**Homo sapiens SAAL1, Protein SAAL1 (entries 1 to 247 of 495)**

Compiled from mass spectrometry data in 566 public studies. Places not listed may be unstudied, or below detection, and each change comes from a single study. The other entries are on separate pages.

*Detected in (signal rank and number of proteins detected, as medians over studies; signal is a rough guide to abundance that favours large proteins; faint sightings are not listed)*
* BLM cells: #850 of 7700 (1 study)
* SK-MEL-147 cells: #1000 of 8000 (1 study)
* NCI-H1975 cells: #1200 of 7900 (1 study)
* MelJuSo cells: #1100 of 6700 (1 study)
* embryoid bodies: #1300 of 7200 (1 study)
* Flp-In 293 cells: #1400 of 7700 (1 study)
* JeKo-1 cells: #1300 of 5500 (1 study)
* mammary xenograft tumor (Homo sapiens with Mus musculus): #1600 of 8100 (1 study)
* A431 cells: #1700 of 7900 (3 studies, 1600 to 2800)
* glioma stem cells: #1800 of 8500 (2 studies, 780 to 2800)
* HEK293T cells (Homo sapiens with Severe acute respiratory syndrome coronavirus 2): #1500 of 5200 (1 study)
* colon cancer cells: #1600 of 6100 (1 study)
* SW480 cells: #1900 of 7900 (5 studies, 1500 to 2700)
* lymphoma cell lines: #2000 of 9100 (1 study)
* CHME3 cells: #1400 of 3800 (1 study)
* blood: #1300 of 3400 (1 study)
* HFFF2 cells (Homo sapiens with Human betaherpesvirus 5): #1900 of 6800 (1 study)
* Jurkat cells: #1800 of 6500 (15 studies, middle half 1600 to 2500)
* A375R cells: #1700 of 5600 (1 study)
* HEK293 Flp-In cells: #2200 of 8400 (1 study)
* A2780 cells: #2100 of 7300 (3 studies, 1500 to 2100)
* MDA-MB-231-LM2 cells: #1800 of 5600 (1 study)
* blastocyst: #1800 of 5800 (1 study)
* neural progenitor cells: #2100 of 7300 (3 studies, 2100 to 3100)
* HMC3 cells: #2300 of 8100 (2 studies, 1300 to 3200)
* NCI-H660 cells: #2500 of 9500 (1 study)
* A549 cells (Homo sapiens with Simian adenovirus Y25 with Severe acute respiratory syndrome coronavirus 2): #2000 of 6400 (1 study)
* MFM223 and MDA-MB-231 cells: #2100 of 6900 (1 study)
* 293T cells: #2300 of 7600 (1 study)
* HEK293T cells: #2000 of 5700 (37 studies, middle half 1500 to 2400)
* melanoma cells: #2300 of 7400 (1 study)
* MOLT-4 cells: #2000 of 5600 (2 studies, 1700 to 2200)
* 293T cells (Homo sapiens with Severe acute respiratory syndrome coronavirus 2): #2300 of 7600 (1 study)
* Caco-2 cells: #2000 of 5700 (4 studies, 380 to 2600)
* QBI-293 cells: #2200 of 7000 (1 study)
* UM-UC-3 cells: #1700 of 4100 (2 studies, 1400 to 2000)
* SNU-C5 cells (Homo sapiens with Escherichia coli): #2600 of 9100 (1 study)
* HAP1 cells: #2300 of 7100 (10 studies, middle half 1900 to 2700)
* OCI-Ly1 cells: #2400 of 7900 (1 study)
* WM239A cells: #2300 of 7200 (1 study)
* foreskin fibroblasts: #2300 of 7200 (1 study)
* U2OS cells: #2200 of 6500 (14 studies, middle half 1700 to 2700)
* K029A cells: #2200 of 6600 (1 study)
* A549-hACE2 cells (Homo sapiens with Severe acute respiratory syndrome coronavirus 2): #2300 of 6700 (1 study)
* NIH:OVCAR-3 cells: #1900 of 4900 (1 study)
* HaCaT cells (Homo sapiens with Human alphaherpesvirus 1): #2100 of 5800 (1 study)
* RKO cells: #2300 of 6500 (6 studies, 690 to 3300)
* LP-1 cells: #2600 of 8100 (1 study)
* iPS cells: #2400 of 6700 (2 studies, 1700 to 3000)
* SNU-C5 cells: #2600 of 8000 (1 study)
* A549-hACE2 cells: #2400 of 6700 (1 study)
* 143B cells: #2000 of 4500 (1 study)
* OPM-2 cells: #2700 of 8100 (1 study)
* DAOY cells: #2300 of 5900 (2 studies, 2000 to 2500)
* HL-60 cells: #2200 of 5500 (4 studies, 1600 to 3200)
* SEM cells: #2700 of 8100 (1 study)
* T cells: #1800 of 3600 (2 studies, 870 to 2700)
* HCT116 cells: #2300 of 5900 (26 studies, middle half 1900 to 2600)
* HaCaT cells: #2800 of 8400 (3 studies, 2100 to 3200)
* MEL202 R625G-DEG cells: #2700 of 7900 (1 study)
* KBM-7 cells: #2600 of 7500 (1 study)
* Kasumi-1 cells: #2200 of 5200 (2 studies, 1600 to 2800)
* hTERT RPE-1 cells: #2700 of 7800 (2 studies, 1700 to 3600)
* SH-SY5Y cells: #2700 of 7500 (11 studies, middle half 2300 to 3300)
* LS174T cells: #2400 of 6000 (1 study)
* NCI-H929 cells: #2800 of 8500 (1 study)
* urothelial cells: #2700 of 7500 (1 study)
* EGI-1 cells: #2400 of 5800 (1 study)
* MO3.13 cells: #1700 of 3200 (1 study)
* HEK293 cells: #2500 of 6700 (36 studies, middle half 2000 to 2900)
* MDA-MB-231 cells: #2300 of 5700 (21 studies, middle half 2000 to 3300)
* EA.hy926 cells: #2800 of 7900 (2 studies, 1900 to 3600)
* brain endothelial cells: #2900 of 8500 (1 study)
* MV4-11 cells: #2400 of 6000 (5 studies, 1500 to 3900)
* neural stem cells: #2900 of 8400 (2 studies, 2300 to 3500)
* T-REx-293 cells: #3000 of 8900 (1 study)
* C-28/I2 cells: #2000 of 3800 (1 study)
* induced pluripotent stem cells: #2800 of 7800 (12 studies, middle half 2500 to 3000)
* A549 cells (Homo sapiens with Human adenovirus C serotype 5): #2400 of 5600 (1 study)
* prostate tumor orthograft (Homo sapiens with Mus musculus): #1700 of 3000 (1 study)
* U1 cells (Homo sapiens with Human immunodeficiency virus 1): #2600 of 6400 (1 study)
* urothelial cells (Homo sapiens with BK polyomavirus): #2800 of 7500 (1 study)
* MEG-01 cells: #2800 of 7400 (1 study)
* U937 cells: #2500 of 5800 (5 studies, 1700 to 3300)
* NCI-H292 cells: #2500 of 6000 (1 study)
* SW620 cells: #2700 of 6700 (4 studies, 2300 to 3800)
* epithelial cells: #1700 of 2900 (1 study)
* SW1990 cells: #2700 of 7000 (1 study)
* A549 cells (Homo sapiens with Influenza B virus): #2400 of 5300 (1 study)
* K562 cells: #2600 of 6100 (19 studies, middle half 2000 to 2900)
* SK-MEL-2 cells: #2700 of 6600 (1 study)
* glioblastoma cells: #3100 of 8700 (2 studies, 2400 to 3800)
* LN-229 cells: #1800 of 2900 (1 study)
* cultured breast cell line: #2800 of 6900 (1 study)
* telencephalic organoids: #2500 of 5900 (1 study)
* testis: #2500 of 5700 (1 study)
* SUM159PT cells: #2600 of 6000 (4 studies, 1100 to 3000)
* A375 cells: #2500 of 5900 (10 studies, middle half 2300 to 3000)
* THP-1 cells: #2600 of 6100 (8 studies, middle half 2200 to 2800)
* iPSC-derived neuronal cells: #2900 of 7600 (1 study)
* IGROV1 cells: #2400 of 5200 (1 study)
* MCF-7 cells: #3000 of 7800 (11 studies, middle half 2400 to 3100)
* PC-3 cells: #2800 of 6900 (7 studies, 1900 to 3600)
* SU.86.86 cells: #3000 of 7900 (1 study)
* LM2 cells: #2900 of 7400 (1 study)
* cervical squamous cell carcinoma cells: #2700 of 6300 (1 study)
* MOLM-13 cells: #2600 of 5800 (3 studies, 2400 to 3600)
* aortic endothelial cells: #3100 of 8600 (1 study)
* H4 cells: #2400 of 5100 (1 study)
* ES-2 cells: #2400 of 4800 (1 study)
* JJN-3 cells: #3100 of 8400 (1 study)
* patient-derived tumoroids: #2800 of 6600 (1 study)
* double-positive cells: #2600 of 5800 (1 study)
* Merkel cell carcinoma xenograft tumor (Homo sapiens with Mus musculus): #3600 of 11000 (1 study)
* HEL cells: #2600 of 5500 (1 study)
* DU145 cells: #2700 of 6200 (2 studies, 2700 to 2800)
* naive pluripotent stem cells: #2300 of 4300 (1 study)
* Flp-In T-REx 293 cells: #3200 of 8300 (1 study)
* KG-1a cells: #2700 of 6000 (1 study)
* A549 cells: #2800 of 6500 (21 studies, middle half 2200 to 3100)
* LPS141 cells: #2900 of 6600 (1 study)
* HT-29 cells: #3200 of 8300 (4 studies, 2500 to 4800)
* Mono-Mac-6 cells: #2700 of 6000 (1 study)
* MM6 cells: #2700 of 5900 (1 study)
* OECM-1 cells: #2900 of 6700 (1 study)
* SKM-1 cells: #2800 of 6000 (1 study)
* PLB-985 cells: #2800 of 5900 (1 study)
* Calu-3 cells (Homo sapiens with Severe acute respiratory syndrome coronavirus 2): #3100 of 7400 (4 studies, 2800 to 5100)
* MM.1S cells: #3000 of 6800 (5 studies, 2500 to 3600)
* 92-1 cells: #2000 of 2900 (1 study)
* RC-K8 cells: #3200 of 7800 (1 study)
* Ramos cells: #2700 of 5500 (4 studies, 2500 to 4300)
* EOL-1 cells: #2800 of 5900 (1 study)
* H4 neuroglioma cells: #2100 of 3500 (1 study)
* RS4;11 cells: #2800 of 5800 (1 study)
* A549 cells (Homo sapiens with Influenza A virus): #3400 of 8600 (3 studies, 3400 to 4000)
* H1975 cells: #2000 of 3000 (1 study)
* OCI-AML5 cells: #2800 of 5900 (1 study)
* SK-BR-3 cells: #2700 of 5600 (1 study)
* OCI-AML2 cells: #2700 of 5200 (2 studies, 2000 to 3400)
* SK-N-BE(2) cells (Homo sapiens with Human alphaherpesvirus 3): #2700 of 5600 (1 study)
* THP-1 cells (Homo sapiens with Semliki Forest virus): #2600 of 4900 (1 study)
* prostate cancer cells: #3400 of 8400 (2 studies, 3300 to 3400)
* pluripotent stem cells: #2800 of 5600 (1 study)
* COR-L24 cells: #3500 of 8500 (1 study)
* MDA-MB-415 cells: #2400 of 4000 (1 study)
* renal proximal tubular epithelial cells (Homo sapiens with BK polyomavirus): #3200 of 7500 (1 study)
* lung endothelial cells: #3500 of 8500 (1 study)
* CCRF-CEM cells: #2300 of 3600 (1 study)
* OV81.2 cells: #3200 of 7200 (1 study)
* cancer cell lines: #3100 of 6900 (2 studies, 2600 to 3600)
* pancreatic stellate cells: #2500 of 4200 (1 study)
* KYSE-270 cells: #3400 of 8300 (1 study)
* 22Rv1 cells: #2800 of 5600 (6 studies, 2300 to 3500)
* GAMG cells: #3200 of 7000 (2 studies, 3100 to 3200)
* AGS cells: #2800 of 5300 (3 studies, 2700 to 3000)
* SK-N-BE(2) cells: #3100 of 6600 (2 studies, 2900 to 3300)
* renal proximal tubular epithelial cells: #3300 of 7500 (1 study)
* NCI-H23 cells: #3000 of 6100 (2 studies, 1500 to 4400)
* placenta barrier model: #3300 of 7200 (1 study)
* KG-1 cells: #3000 of 6000 (1 study)
* Caco-2 cells (Homo sapiens with Severe acute respiratory syndrome coronavirus 2): #2700 of 4900 (3 studies, 2100 to 2900)
* CD8+ CAR-T cells: #3100 of 6400 (1 study)
* Huh7 cells (Homo sapiens with Severe acute respiratory syndrome coronavirus 2): #3400 of 7600 (1 study)
* neurons: #2900 of 5800 (1 study)
* WaGa cells (Homo sapiens with Merkel cell polyomavirus): #2500 of 4200 (1 study)
* kidney endothelial cells: #3600 of 8500 (1 study)
* SKOV3-IP1 cells: #3100 of 6300 (1 study)
* BT-474 cells: #3000 of 5800 (4 studies, 2700 to 3200)
* T-ALL cells: #3400 of 7500 (1 study)
* SIG-M5 cells: #3000 of 5800 (1 study)
* LOUCY cells: #2400 of 3600 (1 study)
* EBC-1 cells: #3300 of 7100 (1 study)
* SK-MEL-28 cells: #4100 of 11000 (1 study)
* colorectal cancer organoids: #3100 of 6300 (2 studies, 1900 to 4400)
* PeTa cells: #2400 of 3700 (1 study)
* LS1034 cells: #3500 of 7900 (1 study)
* DLD-1 cells: #3700 of 8900 (3 studies, 2700 to 4500)
* Caki-1 cells: #2300 of 3400 (1 study)
* colorectal tumor: #3500 of 8000 (2 studies, 2600 to 4500)
* SD-1 cells: #3000 of 5700 (1 study)
* MIA PaCa-2 cells: #3100 of 6100 (7 studies, 2300 to 4300)
* HEL92.1.7 cells: #3000 of 5800 (1 study)
* fibroblasts (Homo sapiens with human cytomegalovirus): #3200 of 6600 (1 study)
* U-87 MG cells: #3500 of 7900 (2 studies)
* BeWo b30 cells: #2500 of 4000 (1 study)
* HT-1080 cells: #2600 of 4200 (3 studies, 2000 to 2800)
* KM12L4a cells: #3000 of 5600 (1 study)
* GP2d cells: #3100 of 6200 (1 study)
* SW480 and SW620 cells: #2400 of 3700 (1 study)
* PL-21 cells: #3000 of 5700 (1 study)
* HPNE cells: #2800 of 4900 (1 study)
* AMO-1 cells: #2900 of 5300 (1 study)
* embryonic stem cells: #3400 of 7200 (5 studies, 2100 to 4300)
* SK-MEL-239 cells: #2800 of 4700 (1 study)
* Huh7 xenograft tumor (Homo sapiens with Mus musculus): #2700 of 4400 (1 study)
* UT-7 cells: #3100 of 5900 (1 study)
* Mast97 cells: #3800 of 8700 (1 study)
* MCF10A cells: #3500 of 7300 (4 studies, 2700 to 3900)
* lentoid bodies: #3800 of 8700 (1 study)
* SET-2 cells: #3100 of 5900 (1 study)
* NB4 cells: #3100 of 6000 (1 study)
* NT2-D1 cells: #2800 of 4800 (1 study)
* HUVEC: #3500 of 7500 (4 studies, 3400 to 4000)
* OVCAR-8 cells: #3300 of 6300 (2 studies, 3200 to 3400)
* AC16 cells: #3300 of 6500 (2 studies, 3200 to 3400)
* Ewing sarcoma xenograft tumors (Homo sapiens with Mus musculus): #3100 of 5600 (1 study)
* PSN1 cells: #3900 of 8900 (1 study)
* sperm: #2900 of 5000 (4 studies, 1600 to 3400)
* 1BR3-hTERT cells: #3600 of 7400 (1 study)
* AML cells: #3200 of 5700 (2 studies, 3000 to 3300)
* trophoblast stem cells: #3000 of 5200 (2 studies, 2800 to 3300)
* OVCAR-3 cells: #3900 of 8700 (2 studies, 2900 to 4900)
* mobilized peripheral blood CD34+ cells: #3800 of 8300 (1 study)
* HFFF-TERT fibroblasts (Homo sapiens with Vaccinia virus): #3500 of 6900 (2 studies, 3100 to 4000)
* H1299 cells: #3700 of 7500 (2 studies, 2500 to 4800)
* iPSC-derived cardiac cells: #3500 of 6800 (1 study)
* T47D cells: #3200 of 5600 (3 studies, 3100 to 3200)
* iPSC-derived myoblasts: #3200 of 5700 (1 study)
* ovarian clear cell carcinoma cells: #3300 of 6100 (1 study)
* HFFF-TERT fibroblasts: #3600 of 6900 (2 studies, 3100 to 4000)
* KM12C cells: #3500 of 6800 (1 study)
* HFFF-TERT fibroblasts (Homo sapiens with Human betaherpesvirus 5): #3600 of 7000 (2 studies, 3200 to 4000)
* GSC456 glioblastoma stem cells: #3600 of 7000 (1 study)
* stem cell-derived cerebral organoids: #3200 of 5600 (1 study)
* MKL-1 cells (Homo sapiens with Merkel cell polyomavirus): #2700 of 3900 (1 study)
* MAST109 cells: #4100 of 8700 (1 study)
* N/TERT keratinocytes: #3000 of 4700 (1 study)
* H441 cells: #3900 of 7700 (2 studies, 3800 to 3900)
* A549-ACE2 cells (Homo sapiens with Severe acute respiratory syndrome-related coronavirus): #3300 of 5700 (1 study)
* HepG2 cells: #3900 of 7800 (12 studies, middle half 3400 to 4300)
* Ewing sarcoma cells: #3800 of 7300 (1 study)
* A549-ACE2 cells (Homo sapiens with Severe acute respiratory syndrome coronavirus 2): #3300 of 5700 (3 studies, 1900 to 4200)
* cardiac endothelial cells: #4000 of 8400 (1 study)
* leukemic stem/progenitor cells: #3900 of 7800 (1 study)
* Huh7 cells: #3900 of 7900 (6 studies, 2500 to 4700)
* OCI-AML3 cells: #3200 of 5200 (2 studies, 2700 to 3700)
* HCT-15 cells: #3400 of 5900 (2 studies, 3100 to 3800)
* NCI-H1568 cells: #3800 of 7200 (1 study)
* BT-20 cells: #4000 of 8100 (1 study)
* JHOC-5 cells: #3700 of 6900 (2 studies, 3000 to 4500)
* A549 cells (Homo sapiens with Severe acute respiratory syndrome coronavirus 2): #3300 of 5500 (2 studies, 2300 to 4400)
* tumor pericytes: #3400 of 5600 (1 study)
* medulloblastoma tumor: #4100 of 8300 (1 study)
* H9 embryonic stem cells: #3100 of 4600 (1 study)
* A549-ACE2 cells: #3400 of 5700 (3 studies, 2000 to 4300)
* Panc-1 cells: #3700 of 6600 (5 studies, 2200 to 4300)